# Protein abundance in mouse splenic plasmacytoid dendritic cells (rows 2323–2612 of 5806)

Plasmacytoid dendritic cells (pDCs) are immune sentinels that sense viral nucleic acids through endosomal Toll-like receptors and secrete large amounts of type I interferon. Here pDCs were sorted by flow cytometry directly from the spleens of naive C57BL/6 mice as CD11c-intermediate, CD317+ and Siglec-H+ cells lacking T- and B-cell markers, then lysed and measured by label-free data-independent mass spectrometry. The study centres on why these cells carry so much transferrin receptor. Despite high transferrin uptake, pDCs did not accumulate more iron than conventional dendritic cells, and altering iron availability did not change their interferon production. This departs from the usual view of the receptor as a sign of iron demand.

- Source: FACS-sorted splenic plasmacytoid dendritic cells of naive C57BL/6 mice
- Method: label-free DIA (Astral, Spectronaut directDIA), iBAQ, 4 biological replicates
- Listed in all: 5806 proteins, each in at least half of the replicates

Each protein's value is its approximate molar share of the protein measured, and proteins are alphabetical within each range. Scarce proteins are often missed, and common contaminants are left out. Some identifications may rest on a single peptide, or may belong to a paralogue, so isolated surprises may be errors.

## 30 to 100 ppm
gene name	accession	protein name
Acap2	Q6ZQK5	Arf-GAP with coiled-coil, ANK repeat and PH domain-containing protein 2
Adnp	Q9Z103	Activity-dependent neuroprotector homeobox protein
Ado	Q6PDY2	2-aminoethanethiol dioxygenase
Afg3l2	Q8JZQ2	Mitochondrial inner membrane m-AAA protease component AFG3L2
Agpat3	Q9D517	1-acyl-sn-glycerol-3-phosphate acyltransferase gamma
Ahcyl1	Q80SW1	S-adenosylhomocysteine hydrolase-like protein 1
Aim2	Q91VJ1	Interferon-inducible protein AIM2
Ankfy1	Q810B6	Rabankyrin-5
Ankle2	Q6P1H6	Ankyrin repeat and LEM domain-containing protein 2
Ap3s2	Q8BSZ2	AP-3 complex subunit sigma-2
Appl1	Q8K3H0	DCC-interacting protein 13-alpha
Aqr	Q8CFQ3	RNA helicase aquarius
Arid1a	A2BH40	AT-rich interactive domain-containing protein 1A
Arid3a	Q62431	AT-rich interactive domain-containing protein 3A
Arl6ip1	Q9JKW0	ADP-ribosylation factor-like protein 6-interacting protein 1
Armc1	Q9D7A8	Armadillo repeat-containing protein 1
Arrb1	Q8BWG8	Beta-arrestin-1
Ash2l	Q91X20	Set1/Ash2 histone methyltransferase complex subunit ASH2
Aspscr1	Q8VBT9	Tether containing UBX domain for GLUT4
Atox1	O08997	Copper transport protein ATOX1
Atp1a3	Q6PIC6	Sodium/potassium-transporting ATPase subunit alpha-3
Babam1	Q3UI43	BRISC and BRCA1-A complex member 1
Bak1	O08734	Bcl-2 homologous antagonist/killer
Bccip	Q9CWI3	BRCA2 and CDKN1A-interacting protein
Becn1	O88597	Beclin-1
Bloc1s2	Q9CWG9	Biogenesis of lysosome-related organelles complex 1 subunit 2
Bola1	Q9D8S9	BolA-like protein 1
Bop1	P97452	Ribosome biogenesis protein BOP1
Cars1	Q9ER72	Cysteine--tRNA ligase, cytoplasmic
Cc2d1a	Q8K1A6	Coiled-coil and C2 domain-containing protein 1A
Ccdc88b	Q4QRL3	Coiled-coil domain-containing protein 88B
Ccdc90b	Q8C3X2	Coiled-coil domain-containing protein 90B, mitochondrial
Ccz1	Q8C1Y8	Vacuolar fusion protein CCZ1 homolog
Cds2	Q99L43	Phosphatidate cytidylyltransferase 2
Cenpa	O35216	Histone H3-like centromeric protein A
Cenpv	Q9CXS4	Centromere protein V
Chid1	Q922Q9	Chitinase domain-containing protein 1
Ciapin1	Q8WTY4	Anamorsin
Cnih4	Q9CX13	Protein cornichon homolog 4
Coasy	Q9DBL7	Bifunctional coenzyme A synthase
Commd4	Q9CQ02	COMM domain-containing protein 4
Commd8	Q9CZG3	COMM domain-containing protein 8
Cops7b	Q8BV13	COP9 signalosome complex subunit 7b
Coq9	Q8K1Z0	Ubiquinone biosynthesis protein COQ9, mitochondrial
Cpsf1	Q9EPU4	Cleavage and polyadenylation specificity factor subunit 1
Ctsc	P97821	Dipeptidyl peptidase 1
Ctsl	P06797	Procathepsin L
Dbr1	Q923B1	Lariat debranching enzyme
Dcaf8	Q8N7N5	DDB1- and CUL4-associated factor 8
Dctn5	Q9QZB9	Dynactin subunit 5
Ddx18	Q8K363	ATP-dependent RNA helicase DDX18
Ddx47	Q9CWX9	Probable ATP-dependent RNA helicase DDX47
Dhdh	Q9DBB8	Trans-1,2-dihydrobenzene-1,2-diol dehydrogenase
Dnttip2	Q8R2M2	Deoxynucleotidyltransferase terminal-interacting protein 2
Dpy19l1	A6X919	Protein C-mannosyl-transferase DPY19L1
Dus3l	Q91XI1	tRNA-dihydrouridine(47) synthase [NAD(P)(+)]-like
Dync1li2	Q6PDL0	Cytoplasmic dynein 1 light intermediate chain 2
Dynlrb1	P62627	Dynein light chain roadblock-type 1
Eed	Q921E6	Polycomb protein EED
Eif1ax	Q8BMJ3	Eukaryotic translation initiation factor 1A, X-chromosomal
Eif2ak2	Q03963	Interferon-induced, double-stranded RNA-activated protein kinase
Elof1	P60003	Transcription elongation factor 1 homolog
Emg1	O35130	Ribosomal RNA small subunit methyltransferase NEP1
Eml3	Q8VC03	Echinoderm microtubule-associated protein-like 3
Eno3	P21550	Beta-enolase
Erlin1	Q91X78	Erlin-1
Fam114a2	Q8VE88	Protein FAM114A2
Fam98c	E9PYD1	E9Family with sequence similarity 98, member C
Fes	P16879	Tyrosine-protein kinase Fes/Fps
Fgg	Q8VCM7	Fibrinogen gamma chain
Fhip2a	Q8CDM8	FHF complex subunit HOOK interacting protein 2A
Fhit	O89106	Bis(5'-adenosyl)-triphosphatase
Gcat	O88986	2-amino-3-ketobutyrate coenzyme A ligase, mitochondrial
Gda	Q9R111	Guanine deaminase
Gid8	Q9D7M1	Glucose-induced degradation protein 8 homolog
Gimap9	G3X987	GTPase IMAP family member 9
Gnai3	Q9DC51	Guanine nucleotide-binding protein G(i) subunit alpha-3
Gnaq	P21279	Guanine nucleotide-binding protein G(q) subunit alpha
Gnl3	Q8CI11	Guanine nucleotide-binding protein-like 3
Golga5	Q9QYE6	Golgin subfamily A member 5
Gripap1	Q8VD04	GRIP1-associated protein 1
Grk3	Q3UYH7	G protein-coupled receptor kinase 3
Grk6	O70293	G protein-coupled receptor kinase 6
Gtf2f1	Q3THK3	General transcription factor IIF subunit 1
Hal	P35492	Histidine ammonia-lyase
Hdhd5	Q91WM2	Haloacid dehalogenase-like hydrolase domain-containing 5
Hexim1	Q8R409	Protein HEXIM1
Hgs	Q99LI8	Hepatocyte growth factor-regulated tyrosine kinase substrate
Hmgcs1	Q8JZK9	Hydroxymethylglutaryl-CoA synthase, cytoplasmic
Hook3	Q8BUK6	Protein Hook homolog 3
Hs1bp3	Q3TC93	HCLS1-binding protein 3
Hsd11b1	P50172	11-beta-hydroxysteroid dehydrogenase 1
Htatip2	Q9Z2G9	Protein HTATIP2
IGHG3	A0A4E9FT70	A0A4E9IgG3
Igkv6-17	P01633	Immunoglobulin kappa chain variable 6-17
Ikbkg	O88522	NF-kappa-B essential modulator
Ints3	Q7TPD0	Integrator complex subunit 3
Irak4	Q8R4K2	Interleukin-1 receptor-associated kinase 4
Isg20l2	Q3U1G5	Interferon-stimulated 20 kDa exonuclease-like 2
Jak1	P52332	Tyrosine-protein kinase JAK1
Kpna1	Q60960	Importin subunit alpha-5
Krt19	P19001	Keratin, type I cytoskeletal 19
Lin7c	O88952	Protein lin-7 homolog C
Lipa	Q9Z0M5	Lysosomal acid lipase/cholesteryl ester hydrolase
Lman2l	P59481	VIP36-like protein
Lrch3	Q8BVU0	DISP complex protein LRCH3
Mad2l1	Q9Z1B5	Mitotic spindle assembly checkpoint protein MAD2A
Malt1	Q2TBA3	Mucosa-associated lymphoid tissue lymphoma translocation protein 1 homolog
Map1s	Q8C052	Microtubule-associated protein 1S
Map2k4	P47809	Dual specificity mitogen-activated protein kinase kinase 4
Metap1	Q8BP48	Methionine aminopeptidase 1
Mettl26	Q9DCS2	Methyltransferase-like 26
Mknk1	O08605	MAP kinase-interacting serine/threonine-protein kinase 1
Morc3	F7BJB9	MORC family CW-type zinc finger protein 3
Mrpl11	Q9CQF0	Large ribosomal subunit protein uL11m
Mrpl18	Q9CQL5	Large ribosomal subunit protein uL18m
Mrpl37	Q921S7	Large ribosomal subunit protein mL37
Mrpl42	Q9CPV3	Large ribosomal subunit protein mL42
Mrpl58	Q8R035	Large ribosomal subunit protein mL62
Mrpl9	Q99N94	Large ribosomal subunit protein bL9m
Msh6	P54276	DNA mismatch repair protein Msh6
Mtfr1l	Q9CWE0	Mitochondrial fission regulator 1-like
Myd88	P22366	Myeloid differentiation primary response protein MyD88
Napsa	O09043	Napsin-A
Ncbp2	Q9CQ49	Nuclear cap-binding protein subunit 2
Ncstn	P57716	Nicastrin
Ndufaf4	Q9D1H6	NADH dehydrogenase [ubiquinone] 1 alpha subcomplex assembly factor 4
Ndufv2	Q9D6J6	NADH dehydrogenase [ubiquinone] flavoprotein 2, mitochondrial
Nek9	Q8K1R7	Serine/threonine-protein kinase Nek9
Nelfa	Q8BG30	Negative elongation factor A
Nelfb	Q8C4Y3	Negative elongation factor B
Nfatc2	Q60591	Nuclear factor of activated T-cells, cytoplasmic 2
Nfatc2ip	O09130	NFATC2-interacting protein
Nfkb2	Q9WTK5	Nuclear factor NF-kappa-B p100 subunit
Nfs1	Q9Z1J3	Cysteine desulfurase
Npl	Q9DCJ9	N-acetylneuraminate lyase
Nt5c3b	Q3UFY7	7-methylguanosine phosphate-specific 5'-nucleotidase
Nudcd3	Q8R1N4	NudC domain-containing protein 3
Nup98	Q6PFD9	Nuclear pore complex protein Nup98-Nup96
P01634	P01634	Ig kappa chain V-V region MOPC 21
P01878	P01878	Ig alpha chain C region
P04945	P04945	Ig kappa chain V-VI region NQ2-6.1
Paox	Q8C0L6	Peroxisomal N(1)-acetyl-spermine/spermidine oxidase
Pcif1	P59114	mRNA (2'-O-methyladenosine-N(6)-)-methyltransferase
Pdpk1	Q9Z2A0	3-phosphoinositide-dependent protein kinase 1
Pex19	Q8VCI5	Peroxisomal biogenesis factor 19
Phf2	Q9WTU0	Lysine-specific demethylase PHF2
Pi4k2a	Q2TBE6	Phosphatidylinositol 4-kinase type 2-alpha
Pik3cd	O35904	Phosphatidylinositol 4,5-bisphosphate 3-kinase catalytic subunit delta isoform
Pik3r4	Q8VD65	Phosphoinositide 3-kinase regulatory subunit 4
Plekha2	Q9ERS5	Pleckstrin homology domain-containing family A member 2
Pnpo	Q91XF0	Pyridoxine-5'-phosphate oxidase
Polb	Q8K409	DNA polymerase beta
Pon2	Q62086	Serum paraoxonase/arylesterase 2
Ppm1b	P36993	Protein phosphatase 1B
Ppox	P51175	Protoporphyrinogen oxidase
Ppp4r2	Q0VGB7	Serine/threonine-protein phosphatase 4 regulatory subunit 2
Prkar2b	P31324	cAMP-dependent protein kinase type II-beta regulatory subunit
Prmt5	Q8CIG8	Protein arginine N-methyltransferase 5
Prorsd1	Q9D820	Prolyl-tRNA synthetase associated domain-containing protein 1
Prrc2c	Q3TLH4	Protein PRRC2C
Psmg3	Q9CZH3	Proteasome assembly chaperone 3
Psmg4	P0C7N9	Proteasome assembly chaperone 4
Ptk2b	Q9QVP9	Protein-tyrosine kinase 2-beta
Pttg1ip	Q8R143	Pituitary tumor-transforming gene 1 protein-interacting protein
Q6PIU9	Q6PIU9	Uncharacterized protein FLJ45252 homolog
Q80X32	Q80X32	UPF0461 protein C5orf24 homolog
Qrich1	Q3UA37	Transcriptional regulator QRICH1
Rab22a	P35285	Ras-related protein Rab-22A
Rab24	P35290	Ras-related protein Rab-24
Rab9a	Q9R0M6	Ras-related protein Rab-9A
Rabl6	Q5U3K5	Rab-like protein 6
Ranbp2	Q9ERU9	E3 SUMO-protein ligase RanBP2
Rasgrp2	Q9QUG9	RAS guanyl-releasing protein 2
Rbm27	Q5SFM8	RNA-binding protein 27
Rcn1	Q05186	Reticulocalbin-1
Rilpl2	Q99LE1	RILP-like protein 2
Ripk1	Q60855	Receptor-interacting serine/threonine-protein kinase 1
Ripor2	Q80U16	Rho family-interacting cell polarization regulator 2
Rnaseh2a	Q9CWY8	Ribonuclease H2 subunit A
Rragb	Q6NTA4	Ras-related GTP-binding protein B
Rras2	P62071	Ras-related protein R-Ras2
Rtf1	A2AQ19	RNA polymerase-associated protein RTF1 homolog
Rtf2	Q99K95	Replication termination factor 2
Rtn3	Q9ES97	Reticulon-3
S100a16	Q9D708	Protein S100-A16
Samsn1	P57725	SAM domain-containing protein SAMSN-1
Sap30bp	Q02614	SAP30-binding protein
Scaf4	Q7TSH6	SR-related and CTD-associated factor 4
Scamp3	O35609	Secretory carrier-associated membrane protein 3
Sec24b	Q80ZX0	Q80Sec24 related gene family, member B (S. cerevisiae)
Setd7	Q8VHL1	Histone-lysine N-methyltransferase SETD7
Sfxn2	Q925N2	Sideroflexin-2
Sirt7	Q8BKJ9	NAD-dependent protein deacetylase sirtuin-7
Slx9	P58468	Ribosome biogenesis protein SLX9 homolog
Smap1	Q91VZ6	Stromal membrane-associated protein 1
Sp1	O89090	Transcription factor Sp1
Spryd4	Q91WK1	SPRY domain-containing protein 4
Srgap3	Q812A2	SLIT-ROBO Rho GTPase-activating protein 3
Srpra	Q9DBG7	Signal recognition particle receptor subunit alpha
Stambp	Q9CQ26	STAM-binding protein
Stambpl1	Q76N33	AMSH-like protease
Steep1	Q8VDP2	STING ER exit protein
Sts	P50427	Steryl-sulfatase
Supt6h	Q62383	Transcription elongation factor SPT6
Taf12	Q8VE65	Transcription initiation factor TFIID subunit 12
Taf9b	Q6NZA9	Transcription initiation factor TFIID subunit 9B
Tcf4	Q60722	Transcription factor 4
Thap11	Q9JJD0	THAP domain-containing protein 11
Thoc3	Q8VE80	THO complex subunit 3
Thy1	P01831	Thy-1 membrane glycoprotein
Tma16	Q9CR02	Translation machinery-associated protein 16
Tmem11	Q8BK08	Transmembrane protein 11, mitochondrial
Tmem214	Q8BM55	Transmembrane protein 214
Tmem30a	Q8VEK0	Cell cycle control protein 50A
Tpm1	P58771	Tropomyosin alpha-1 chain
Tprkb	Q8QZZ7	EKC/KEOPS complex subunit Tprkb
Trim21	Q62191	E3 ubiquitin-protein ligase TRIM21
Trip12	G5E870	E3 ubiquitin-protein ligase TRIP12
Trmt112	Q9DCG9	Multifunctional methyltransferase subunit TRM112-like protein
Trpv2	Q9WTR1	Transient receptor potential cation channel subfamily V member 2
Tusc1	Q673H1	Tumor suppressor candidate gene 1 protein homolog
Ube2a	Q9Z255	Ubiquitin-conjugating enzyme E2 A
Ube2e3	P52483	Ubiquitin-conjugating enzyme E2 E3
Ube2q1	Q7TSS2	Ubiquitin-conjugating enzyme E2 Q1
Ufsp2	Q99K23	Ufm1-specific protease 2
Usp4	P35123	Ubiquitin carboxyl-terminal hydrolase 4
Utp11	Q9CZJ1	Probable U3 small nucleolar RNA-associated protein 11
Utp3	Q9JI13	Something about silencing protein 10
Vcpip1	Q8CDG3	Deubiquitinating protein VCPIP1
Vkorc1l1	Q6TEK5	Vitamin K epoxide reductase complex subunit 1-like protein 1
Vps45	P97390	Vacuolar protein sorting-associated protein 45
Vps4a	Q8VEJ9	Vacuolar protein sorting-associated protein 4A
Washc2	Q6PGL7	WASH complex subunit 2
Wdr91	Q7TMQ7	WD repeat-containing protein 91
Xab2	Q9DCD2	Pre-mRNA-splicing factor SYF1
Xpo7	Q9EPK7	Exportin-7
Zc3h18	Q0P678	Zinc finger CCCH domain-containing protein 18
Zcchc10	Q9CX48	Zinc finger CCHC domain-containing protein 10
Zpr1	Q62384	Zinc finger protein ZPR1

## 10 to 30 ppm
gene	accession	name
Abi2	P62484	Abl interactor 2
Actr1b	Q8R5C5	Beta-centractin
Ago2	Q8CJG0	Protein argonaute-2
Apaf1	O88879	Apoptotic protease-activating factor 1
Atp6ap1	Q9R1Q9	V-type proton ATPase subunit S1
Babam2	Q8K3W0	BRISC and BRCA1-A complex member 2
Brd2	Q7JJ13	Bromodomain-containing protein 2
Bysl	O54825	Bystin
Camk2g	Q923T9	Calcium/calmodulin-dependent protein kinase type II subunit gamma
Cdc26	Q99JP4	Anaphase-promoting complex subunit CDC26
Cdk9	Q99J95	Cyclin-dependent kinase 9
Ciao2b	Q9D187	Cytosolic iron-sulfur assembly component 2B
Custos	Q3UY34	Protein CUSTOS
Dgkz	Q80UP3	Diacylglycerol kinase zeta
Ecpas	Q6PDI5	Proteasome adapter and scaffold protein ECM29
Fahd2a	Q3TC72	Oxaloacetate tautomerase Fahd2a, mitochondrial
Gyg1	Q9R062	Glycogenin-1
Hip1r	Q9JKY5	Huntingtin-interacting protein 1-related protein
Hspa13	Q8BM72	Heat shock 70 kDa protein 13
IntS13	Q8QZV7	Integrator complex subunit 13
Isca2	Q9DCB8	Iron-sulfur cluster assembly 2 homolog, mitochondrial
Kdm1a	Q6ZQ88	Lysine-specific histone demethylase 1A
Lcp2	Q60787	Lymphocyte cytosolic protein 2
Lpcat3	Q91V01	Lysophospholipid acyltransferase 5
Lrba	Q9ESE1	Lipopolysaccharide-responsive and beige-like anchor protein
Naa20	P61600	N-alpha-acetyltransferase 20
Naaa	Q9D7V9	N-acylethanolamine-hydrolyzing acid amidase
Ncbp3	Q8BZR9	Nuclear cap-binding protein subunit 3
Npc1	O35604	NPC intracellular cholesterol transporter 1
Nup107	Q8BH74	Nuclear pore complex protein Nup107
Nup214	Q80U93	Nuclear pore complex protein Nup214
Pdlim5	Q8CI51	PDZ and LIM domain protein 5
Pes1	Q9EQ61	Pescadillo homolog
Plbd2	Q3TCN2	Putative phospholipase B-like 2
Ppm1f	Q8CGA0	Protein phosphatase 1F
Prpf18	Q8BM39	Pre-mRNA-splicing factor 18
Rcor1	Q8CFE3	REST corepressor 1
Rgs14	P97492	Regulator of G-protein signaling 14
Scrn2	Q8VCA8	Secernin-2
Slc39a7	Q31125	Zinc transporter SLC39A7
Snap23	O09044	Synaptosomal-associated protein 23
Snx15	Q91WE1	Sorting nexin-15
Srd5a3	Q9WUP4	Polyprenal reductase
Tacc1	Q6Y685	Transforming acidic coiled-coil-containing protein 1
Taf7	Q9R1C0	Transcription initiation factor TFIID subunit 7
Tbpl1	P62340	TATA box-binding protein-like 1
Trappc6b	Q9D289	Trafficking protein particle complex subunit 6B
Ubxn7	Q6P5G6	UBX domain-containing protein 7
Vps33a	Q9D2N9	Vacuolar protein sorting-associated protein 33A
Wars2	Q9CYK1	Tryptophan--tRNA ligase, mitochondrial